Serum metabolites of wild Eurasian common shrews (Sorex araneus) in autumn versus summer juveniles

Wild Eurasian common shrews were trapped as juveniles in summer and again in autumn, when they begin the winter shrinking of body and organs known as Dehnel's phenomenon. The shrews remain active and keep a very high metabolic rate through winter instead of hibernating. Serum metabolites were measured by reversed-phase liquid chromatography–mass spectrometry in negative ion mode.

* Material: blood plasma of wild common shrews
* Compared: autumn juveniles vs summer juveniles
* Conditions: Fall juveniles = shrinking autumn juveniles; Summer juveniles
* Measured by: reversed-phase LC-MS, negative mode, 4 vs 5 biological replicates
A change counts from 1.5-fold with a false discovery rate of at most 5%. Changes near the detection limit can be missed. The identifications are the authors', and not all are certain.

Of 69 compounds compared, 1 was higher and none lower in “Fall juveniles” than in “Summer juveniles”.

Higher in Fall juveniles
Hexanoylglycine: 3.6-fold, 4/4 agree, q=0.02.

Hexanoylglycine is the glycine conjugate of hexanoyl-CoA and is formed when medium-chain acyl groups from fatty acid breakdown build up, so its rise is consistent with greater reliance on fat oxidation as the shrews enter autumn. A partial increase is also seen in winter juveniles and spring adults.